== Ring finger protein 214 (RNF214) in Macaca fascicularis ==

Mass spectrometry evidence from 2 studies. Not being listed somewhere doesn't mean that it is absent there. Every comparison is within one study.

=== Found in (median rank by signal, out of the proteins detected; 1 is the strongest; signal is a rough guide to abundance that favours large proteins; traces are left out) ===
spinal cord — rank 3100 of 5200 (1 study)
cerebral cortex — rank 3300 of 5300 (1 study)

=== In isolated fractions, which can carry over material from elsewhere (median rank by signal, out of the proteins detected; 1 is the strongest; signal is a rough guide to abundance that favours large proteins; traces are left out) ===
cerebral cortex, synaptosomes — rank 2300 of 7900 (1 study)